**TMA19 (Translationally-controlled tumor protein homolog), Saccharomyces cerevisiae**

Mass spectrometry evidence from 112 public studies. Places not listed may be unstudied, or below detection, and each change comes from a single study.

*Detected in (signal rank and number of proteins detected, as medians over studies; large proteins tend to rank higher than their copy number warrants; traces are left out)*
* cultured cells — rank 120 of 2800 (96 studies, middle half 74 to 170)
* colonies — rank 130 of 2500 (1 study)
* meiotic cells — rank 180 of 2600 (1 study)
* yeast bread (Triticum aestivum with Saccharomyces cerevisiae) — rank 470 of 1400 (1 study)

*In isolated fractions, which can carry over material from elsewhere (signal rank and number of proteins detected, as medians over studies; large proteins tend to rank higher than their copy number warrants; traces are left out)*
* cultured cells, nucleus — rank 23 of 3300 (1 study)
* cultured cells, cytosol — rank 80 of 2600 (1 study)
* cultured cells, 12,000 g pellet — rank 110 of 3600 (1 study)
* cultured cells, 24,000 g pellet — rank 110 of 3400 (1 study)
* cultured cells, 78,000 g pellet — rank 100 of 2800 (1 study)
* cultured cells, 6,000 g pellet — rank 140 of 4000 (1 study)
* cultured cells, 3,000 g pellet — rank 160 of 3900 (1 study)
* cultured cells, 1,000 g pellet — rank 170 of 3900 (1 study)
* cultured cells, soluble fraction — rank 150 of 2200 (4 studies, 23 to 220)
* cultured cells, monosome fraction F1 — rank 110 of 1000 (1 study)
* cultured cells, mitochondria — rank 210 of 3000 (3 studies, 200 to 390)
* cultured cells, insoluble fraction — rank 220 of 3000 (2 studies, 140 to 310)
* cultured cells, polysome fraction F2 (disomes) — rank 140 of 920 (1 study)
* cultured cells, polysome fraction F3 — rank 140 of 840 (1 study)
* cultured cells, polysome fraction F4 — rank 160 of 810 (1 study)
* cultured cells, heavy polysome fraction F5 — rank 160 of 680 (1 study)
* cultured cells, vacuoles — rank 340 of 2000 (2 studies, 250 to 420)
* cultured cells, chromatin — rank 510 of 4300 (2 studies, 300 to 720)
* cultured cells, crude membranes — rank 500 of 3500 (1 study)
* cultured cells, ribosomes — rank 480 of 1900 (1 study)

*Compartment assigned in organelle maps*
* cytosol — yeast cells

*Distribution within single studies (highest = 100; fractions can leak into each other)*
* fractions of cultured cells: whole 100, crude membranes 32, carbonate-washed membranes 10, ER membranes, Rtn1 immunoisolation 4
* fractions of cultured cells: 30 kDa filter retentate 100, 50 kDa filter retentate 83, 100 kDa filter retentate 37
* fractions of cultured cells: cytosol 100, 78,000 g pellet 85, 24,000 g pellet 52, 12,000 g pellet 40, down to 1,000 g pellet 31

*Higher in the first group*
* psr1 psr2 double deletion vs wild type [Saccharomyces cerevisiae P1 strain colonies grown 4 days on GMA medium]: 1.6-fold (n=3)
* Zeocin vs untreated, in wild-type cells [chromatin fraction of alpha-factor G1-arrested Saccharomyces cerevisiae cells]: 1.5-fold (n=3)
* Hsf1 depletion with Msn2/Msn4 deletion vs wild type, at 42 °C for 60 min [Saccharomyces cerevisiae cells]: 1.9-fold (n=3)
* 42 °C for 30 min vs 25 °C, Hsf1-depleted Msn2/4-deleted cells [Saccharomyces cerevisiae anchor-away strain cells]: 1.8-fold (n=3)
* 2 h recovery vs YPE growth, wild type [Saccharomyces cerevisiae cells]: 1.8-fold (n=3)
* spe1 deletion vs wild type, both under 6 h nitrogen starvation [Saccharomyces cerevisiae BY4741 yeast cells]: 1.7-fold (n=4)
* 37 °C vs 23 °C in wild type [mitochondria isolated from Saccharomyces cerevisiae YPH499 cells]: 2.3-fold (n=4)

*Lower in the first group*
* tunicamycin (4 h) vs untreated [wild-type Saccharomyces cerevisiae cells grown in SCD medium]: 1.9-fold (n=4)
* 12 °C vs 30 °C [Saccharomyces cerevisiae bioethanol strain Ethanol Red grown in anaerobic glucose-limited chemostats]: 2.3-fold (n=3)
* 41°C for 4 h vs 25°C, in wild-type [Saccharomyces cerevisiae BY4741 cells grown in YPD]: 2-fold (n=3)
* ethanol vs glucose as carbon source, wild type [Saccharomyces cerevisiae cells]: 2.4-fold (n=4)

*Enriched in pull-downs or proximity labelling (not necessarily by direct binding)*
* eGFP-Atg8 pull-down vs untagged control [anti-GFP pull-downs from rapamycin-treated Saccharomyces cerevisiae cells]: 2.1-fold (n=4)

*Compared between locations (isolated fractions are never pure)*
* Elo3-isolated ER membranes vs whole cell lysate [Saccharomyces cerevisiae cells expressing Elo3 bait grown in SCD complete medium]: 21-fold lower (n=3)
* Rtn1-isolated ER membranes vs whole cell lysate [Saccharomyces cerevisiae cells expressing Rtn1 bait grown in SCD complete medium]: 14-fold lower (n=3)

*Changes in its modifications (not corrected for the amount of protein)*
* S15 phosphorylation (P35691): rapamycin for 1 h vs untreated, in npr1 deletion cells [Saccharomyces cerevisiae cells grown in synthetic dextrose complete medium]: 2-fold lower (n=3)
* S15 phosphorylation (P35691): nitrogen starvation vs exponential growth, wild type [Saccharomyces cerevisiae wild-type cells grown in synthetic dextrose complete medium]: 2.7-fold lower (n=6)